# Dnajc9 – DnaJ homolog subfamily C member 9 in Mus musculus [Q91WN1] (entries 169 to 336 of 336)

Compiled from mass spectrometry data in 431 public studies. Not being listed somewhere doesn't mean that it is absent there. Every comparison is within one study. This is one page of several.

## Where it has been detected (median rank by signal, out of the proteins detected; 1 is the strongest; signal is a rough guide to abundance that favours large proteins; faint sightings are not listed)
• hepatoma cells | no. 2900 of 8600 (1 study)
• peripheral nerve | no. 1700 of 2900 (1 study)
• tenocytes | no. 2500 of 6200 (1 study)
• Hoxb8-derived macrophages | no. 2300 of 5100 (2 studies, 1700 to 2800)
• muscle satellite cells | no. 1700 of 2700 (1 study)
• abscess interface (Mus musculus with Staphylococcus aureus) | no. 1500 of 2200 (1 study)
• jejunum | no. 2600 of 6700 (2 studies, 1900 to 3400)
• intestine | no. 2800 of 7600 (3 studies, 1800 to 2800)
• skin | no. 1700 of 2700 (3 studies, 1400 to 2900)
• sublingual gland | no. 2000 of 3900 (1 study)
• RAW264.7 cells (Mus musculus with Streptococcus suis) | no. 1700 of 2800 (1 study)
• small intestine epithelium | no. 2100 of 4200 (2 studies, 1800 to 2500)
• lung | no. 2700 of 6600 (11 studies, middle half 1800 to 2700)
• cancer-associated fibroblasts | no. 2400 of 5500 (1 study)
• peritoneal macrophages | no. 2700 of 6800 (1 study)
• small intestine | no. 2600 of 6000 (2 studies, 1900 to 3300)
• macrophages | no. 2500 of 5500 (2 studies, 2100 to 2900)
• epididymal white adipose tissue | no. 2700 of 6200 (3 studies, 1800 to 4400)
• stomach | no. 3000 of 7700 (3 studies, 2900 to 3400)
• pancreatic islets | no. 2900 of 7200 (4 studies, 2000 to 4600)
• mIMCD-3 cells | no. 2500 of 5100 (2 studies, 1900 to 3000)
• pancreatic cancer cells | no. 2900 of 7100 (1 study)
• muscle | no. 2100 of 3500 (1 study)
• kidney glomerulus | no. 3300 of 8800 (1 study)
• subcutaneous white adipose tissue | no. 3000 of 7100 (2 studies, 2900 to 3000)
• tendon | no. 2100 of 3600 (1 study)
• astrocytes | no. 2900 of 6800 (2 studies, 2900 to 3000)
• skeletal muscle | no. 2900 of 6500 (3 studies, 1500 to 4200)
• glomeruli | no. 3600 of 9700 (1 study)
• forebrain | no. 3100 of 7600 (1 study)
• gonadal adipose tissue | no. 2900 of 6400 (1 study)
• AML12 cells | no. 2300 of 4100 (3 studies, 1100 to 2400)
• glomerulus | no. 2900 of 6300 (3 studies, 2100 to 4200)
• C2C12 myotubes | no. 2200 of 3600 (1 study)
• lung fibroblasts | no. 3100 of 7100 (1 study)
• forepaw | no. 2200 of 3500 (1 study)
• spinal cord macrophages | no. 3400 of 8400 (1 study)
• lens | no. 2100 of 3200 (1 study)
• alveolar type 2 cells | no. 2300 of 3700 (1 study)
• liver sinusoidal endothelial cells | no. 3100 of 6500 (1 study)
• dentate gyrus granule cell layer | no. 2400 of 3700 (1 study)
• glomerular endothelial cells | no. 2500 of 4000 (1 study)
• primary myoblasts | no. 3000 of 6000 (1 study)
• sciatic nerve | no. 3300 of 7000 (3 studies, 2400 to 4200)
• heart | no. 2900 of 5400 (6 studies, 2000 to 3800)
• kidney medullary cells | no. 2600 of 4200 (1 study)
• cerebellum | no. 3000 of 5500 (7 studies, 1600 to 4100)
• heart left ventricle | no. 2500 of 4000 (2 studies, 2000 to 3100)
• hippocampus | no. 3300 of 6700 (7 studies, 2400 to 4600)
• ileum | no. 3200 of 6100 (1 study)
• brain | no. 3600 of 7400 (11 studies, middle half 2900 to 4300)
• cerebral cortex | no. 3400 of 6800 (3 studies, 990 to 3800)
• KPK cells | no. 2500 of 3700 (1 study)
• cortex | no. 3500 of 6700 (1 study)
• striatum | no. 4000 of 8800 (1 study)
• submandibular gland | no. 2700 of 3900 (1 study)
• kidney | no. 3400 of 6000 (9 studies, middle half 1700 to 3700)
• kidney tubules | no. 3400 of 6100 (2 studies, 2500 to 4400)
• iKras PDAC cells | no. 3100 of 5100 (1 study)
• hypothalamus | no. 3700 of 7100 (3 studies, 2900 to 4300)
• small cell lung cancer cells | no. 3600 of 5700 (1 study)
• thoracic aorta | no. 4300 of 7900 (1 study)
• distal colon | no. 3800 of 6000 (1 study)
• pancreas | no. 4300 of 7400 (2 studies, 3800 to 4700)
• brown adipose tissue | no. 4100 of 7000 (2 studies, 2900 to 5400)
• liver | no. 4300 of 6800 (13 studies, middle half 3400 to 4600)
• gonadal white adipocytes | no. 4700 of 7600 (1 study)
• visceral adipose tissue | no. 4300 of 6300 (2 studies, 2700 to 5900)
• cultured microglia | no. 4600 of 7000 (1 study)
• hippocampal neurons | no. 4700 of 7300 (2 studies, 4300 to 5200)
• thalamus | no. 5200 of 8800 (1 study)
• intestinal epithelial cells | no. 4900 of 7300 (1 study)

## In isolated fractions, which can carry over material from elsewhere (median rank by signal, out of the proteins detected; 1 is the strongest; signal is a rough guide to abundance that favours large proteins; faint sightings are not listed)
• bone marrow, cytoplasm | no. 970 of 7300 (1 study)
• embryonic stem cells, chromatin | no. 670 of 3400 (6 studies, 420 to 900)
• epiblast stem cells, chromatin | no. 730 of 4000 (1 study)
• retina outer nuclear layer, outer nuclear layer | no. 670 of 3200 (1 study)
• embryonic stem cells, nucleus | no. 840 of 4900 (2 studies, 500 to 1200)
• liver, pericentric heterochromatin | no. 570 of 2100 (1 study)
• brain endothelial cells, extracellular vesicles | no. 940 of 4900 (1 study)
• stem cells, chromatin | no. 920 of 4600 (1 study)
• early differentiated embryonic stem cells, chromatin | no. 890 of 4200 (1 study)
• brain, pericentric heterochromatin | no. 790 of 2800 (1 study)
• pluripotent stem cells, chromatin | no. 1100 of 5600 (1 study)
• embryonic stem cells, mitotic chromosomes | no. 920 of 3100 (1 study)
• T-cell blasts, T-cell immunological synaptosomes | no. 970 of 3300 (1 study)
• C2C12 cells, cytoplasm | no. 1400 of 6900 (1 study)
• C2C12 cells, nucleus | no. 1400 of 5800 (1 study)
• bone marrow, membranes | no. 1700 of 8500 (1 study)
• brain microvessels, microvascular fragments | no. 2000 of 9100 (1 study)

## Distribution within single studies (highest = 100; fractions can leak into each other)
• late 1-cell embryo 100, MII oocytes 90, 4-cell embryo 85, late 2-cell embryo 80, down to blastocyst 45
• microglia 100, BV-2 cells 54, cultured microglia 6
• spleen 100, small intestine 93, large intestine 73, lung 60, down to kidney 39
• paw skin 100, sciatic nerve 89, dorsal root ganglion 61, dorsal spinal cord 30

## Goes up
• ZNG1 mutant vs wild type, both with Beng50, in cultured mouse cells with mutant ZNG1 vs cultured mouse cells with wild-type ZNG1: 2× (n=4)
• 48 h vs 0 h, in mouse embryonic stem cell-derived gastruloids: 1.7× (n=3)
• 72 h vs 0 h, in mouse embryonic stem cell-derived gastruloids: 1.7× (n=3)
• 96 h vs 0 h, in mouse embryonic stem cell-derived gastruloids: 1.6× (n=3)
• 120 h vs 0 h, in mouse embryonic stem cell-derived gastruloids: 1.7× (n=3)
• wild-type Citrobacter rodentium infection vs uninfected, in intestinal epithelial cells isolated from the colon of mice: 1.5× (n=2)
• postnatal day 30 vs postnatal day 1, wild type, in whole lenses of postnatal day 30 C57BL/6J mice vs whole lenses of postnatal day 1 C57BL/6J mice: 1.8× (n=3)
• CDAHFD vs regular chow, in liver of mice: 1.7× (n=6)
• CCl4 vs olive oil control, in liver of male C57BL/6 mice: 2.1× (n=3)
• postnatal day 15 vs day 10, in oocytes isolated from mouse ovaries: 3.6× (n=6)
• round spermatids vs late diplotene spermatocytes, in sorted male germ cells from mouse testis: 2.9× (n=3)
• spared nerve injury vs sham surgery, 14 days after, in sciatic nerve of 4-week-old female mice: 1.7× (n=5)
• spared nerve injury vs sham surgery, 14 days after, in sciatic nerve of 4-week-old male mice: 1.5× (n=6)

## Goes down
• LPS + IL-4 stimulation vs naive, in primary B cells from mouse lymph nodes, activated in culture: 2.3× (n=3)
• LPS and IL-4 (24 h) vs naive, in CD19+ B cells sorted from lymph nodes of adult C57BL/6 mice: 1.7× (n=3)
• TLR9 ligand added vs none, in wild-type B cells stimulated with anti-IgM and anti-CD40, in splenic CD23+ B cells from mice, purified and stimulated in vitro: 1.6× (n=4)
• TLR9 ligand added vs none, in Rock1 knockout B cells stimulated with anti-IgM and anti-CD40, in splenic CD23+ B cells from mice, purified and stimulated in vitro: 1.5× (n=4)
• anti-CD40 + IL-4 (40 h) vs naive, in B cells purified from lymph nodes of adult C57BL/6 mice: 2.3× (n=3)
• anti-IgM (40 h) vs naive, in B cells purified from lymph nodes of adult C57BL/6 mice: 1.5× (n=3)
• anti-IgM + anti-CD40 (40 h) vs naive, in B cells purified from lymph nodes of adult C57BL/6 mice: 2× (n=3)
• anti-IgM + anti-CD40 + IL-4 (40 h) vs naive, in B cells purified from lymph nodes of adult C57BL/6 mice: 2.2× (n=3)
• anti-IgM + IL-4 (40 h) vs naive, in B cells purified from lymph nodes of adult C57BL/6 mice: 2.1× (n=3)
• blastocyst vs full-grown oocyte, in blastocysts from C57BL/6J female x PWK/PhJ male mice, cultured in vitro from 8-cell embryos vs full-grown oocytes of C57BL/6J female mice: 2.6× (n=2)
• Compound 27 Elovl1 inhibitor (7 days) vs vehicle, in membrane fraction of bone marrow cells from INR leukemic mice co-cultured with bone marrow endothelial cells: 3.3× (n=3)
• leukemia with heterozygous mutant IL7R vs control pro/pre-B cells, in sorted CD45-intermediate B220-intermediate IgM-negative pro- and pre-B cell precursors from bone marrow of mice: 1.9× (n=3)
• 4 weeks vs 1 week of age, in brain of C57BL/6J mice: 1.7× (n=9)
• CD3/CD28 activation for 24 h vs non-stimulated, empty vector, in primary CD4+ T cells from mice transduced with an empty vector: 2× (n=4)
• CD3/CD28 activation for 48 h vs non-stimulated, empty vector, in primary CD4+ T cells from mice transduced with an empty vector: 2.9× (n=4)
• CD3/CD28 stimulation for 48 h vs not stimulated, Foxk1 knockout, in CD8+ T cells from wild-type mice: 2× (n=4)
• C. rodentium-attached vs non-attached cells, wild-type infection at 6 dpi, in EpCAM+ colonic epithelial cells sorted from distal colon of C57BL/6 mice: 1.6× (n=3)
• C. rodentium-attached vs non-attached cells, CRM12 infection at 6 dpi, in EpCAM+ colonic epithelial cells sorted from distal colon of C57BL/6 mice: 1.6× (n=3)
• CYLD-deficient vs wild-type, day 3 of reprogramming, in mouse embryonic fibroblasts and early iPSC colonies during reprogramming with Yamanaka factors: 2.7× (n=3)
• CYLD-deficient vs wild-type, day 4 of reprogramming, in mouse embryonic fibroblasts and early iPSC colonies during reprogramming with Yamanaka factors: 2× (n=3)
• Elp3 knockout vs control, both DMSO, in mouse EPP2 pancreatic cancer cells with doxycycline-induced Cas9: 1.5× (n=5)
• Ctu1 knockout vs control, both with 50 nM rapamycin, in mouse EPP2 pancreatic cancer cells with doxycycline-induced Cas9: 1.7× (n=5)
• Elp3 knockout vs control, both with 50 nM rapamycin, in mouse EPP2 pancreatic cancer cells with doxycycline-induced Cas9: 1.7× (n=5)
• differentiated enterocyte-like state (Wnt inhibition with IWP-2) vs crypt-like state (Wnt stimulation with CHIR99021), in mini-gut organoids grown from mouse Lgr5+ intestinal stem cells in Matrigel: 1.8× (n=3)
• differentiated (Wnt inhibition, IWP-2) vs crypt-like (Wnt stimulation, CHIR99021), in mini-gut organoids grown in Matrigel from mouse Lgr5+ intestinal stem cells: 1.8× (n=3)
• 4 weeks vs 1 week of age, in kidney of C57BL/6J mice: 1.5× (n=10)
• Slc33a1 knockout with empty vector vs Slc33a1 cDNA add-back, in Slc33a1 knockout KPK mouse lung cancer cells: 1.4× (n=3)
• postnatal day 1 vs embryonic day 15.5, wild type, in whole lenses of postnatal day 1 C57BL/6J mice vs whole lenses of embryonic day 15.5 C57BL/6J mice: 1.4× (n=3)
• NPLC0393 vs no NPLC0393, both with CCl4, in liver of male C57BL/6 mice: 1.7× (n=3)
• 32 °C vs 37 °C, both in 350 mOsm/l medium, in quiescent primary lung fibroblasts from mice, grown to confluence in culture: 1.6× (n=2)
• IgE, IL-4 and IL-33 vs untreated, in cultured primary mouse mast cells: 1.8× (n=4)
• 4F mini-oocytes (day 21) vs in vivo fully grown oocytes, in oocyte-like cells (mini-oocytes) induced in culture from mouse embryonic stem cells vs fully grown oocytes collected from ovaries of mice: 4.5× (n=3)
• 8F mini-oocytes (day 21) vs in vivo fully grown oocytes, in oocyte-like cells (mini-oocytes) induced in culture from mouse embryonic stem cells vs fully grown oocytes collected from ovaries of mice: 2.9× (n=3)
• E15.5 vs E14, in neocortex lysate of CD-1 mice: 1.9× (n=3)
• P0 vs E17, in neocortex lysate of CD-1 mice: 1.7× (n=3)
• beta-cell Vps41 knockout vs floxed control, in pancreatic islets of female mice: 1.7× (n=3)
• 24 h 2D culture of primary hepatocytes vs whole liver, in primary hepatocytes isolated from liver of adult male C57BL/6NTac mice and 2D-cultured vs liver of adult male C57BL/6NTac mice: 2.2× (n=8)
• Rho P23H/WT retinitis pigmentosa model vs wild type, in retinas of adult C57BL/6J mice: 1.6× (n=8)
• rd10 retinal degeneration vs wild type, both dark-reared, in retina of dark-reared C57BL/6J mice at about postnatal day 37: 1.6× (n=4)
• dietary restriction vs ad libitum feeding, in small intestinal crypts of young mice: 2× (n=4)
• early pachytene vs zygotene spermatocytes, in sorted male germ cells from mouse testis: 1.7× (n=3)
• cold (5 °C) vs thermoneutral (30 °C), 3 weeks, in subcutaneous white adipose tissue of male C57BL/6J mice: 1.8× (n=5)

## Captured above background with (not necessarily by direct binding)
• EdU pulse vs DMSO control, harvested immediately, in streptavidin pull-downs of EdU-labelled DNA-bound proteins from murine polyomavirus-infected C57 mouse embryonic fibroblasts: 4.5× (n=5)
• EdU pulse-chase (2 h) vs DMSO control with 2 h chase, in streptavidin pull-downs of EdU-labelled DNA-bound proteins from murine polyomavirus-infected C57 mouse embryonic fibroblasts: 5.3× (n=5)
• KLF5 antibody pull-down vs IgG control, in anti-KLF5 and control IgG immunoprecipitations from mouse E14 embryonic stem cells: quantified only in ESC KLF5 (n=3)
• Biotin-pd7SK pull-down vs scrambled Biotin-scr control, in streptavidin pull-downs with biotinylated RNA oligonucleotides from lysate of mouse NSC-34 cells: 8× (n=3)
• double-stranded ISD vs single-stranded ISD DNA, in nucleic acid affinity pull-downs from lysates of mouse RAW 264.7 macrophages: 13× (n=4)
• KLF5 antibody pull-down vs IgG control, in anti-KLF5 and control IgG immunoprecipitations from mouse trophoblast stem cells: 4.3× (n=3)

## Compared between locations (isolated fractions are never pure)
• isolated brain endothelial cells vs full brain tissue, in Mus musculus: 3.1× higher (n=4)
• GFP-positive interneurons vs GFP-negative cells, both from sham mice, in Mus musculus: 2.7× higher (n=6)
• GFP-positive interneurons vs GFP-negative cells, both sham, in Mus musculus: 1.8× higher (n=6)
• dorsal spinal cord vs dorsal root ganglia, in Mus musculus: 2.1× lower (n=6)
• BFP-positive vs reporter-negative cells, in FACS-sorted cells from mouse embryonic stem cell-derived gastruloids: 1.9× lower (n=3)
• kidney vs liver, ZT7, in Mus musculus nuclear extract: 2.5× higher (n=3)
• liver vs brain, in Mus musculus: 1.6× lower (n=2)
• lung vs liver, ZT7, in Mus musculus nuclear extract: 2.9× higher (n=3)
• sorted mast cells vs total peritoneal exudate cells, in Mus musculus: 1.6× lower (n=6)
• outer nuclear layer vs photoreceptor segments, in control mice, in Mus musculus: 2.8× higher (n=6)
• epithelial cell-enriched fraction vs whole jejunum tissue, in Mus musculus: 1.9× lower (n=9)
• exosomes vs parental cell lysate, in Mus musculus T-cell blasts: 5.3× lower (n=3)
• tendon vs central muscle, in soleus muscle of mice, dissected into parts: 6× higher (n=4)
• tendon vs muscle-tendon junction, in soleus muscle of mice, dissected into parts: 2.5× higher (n=4)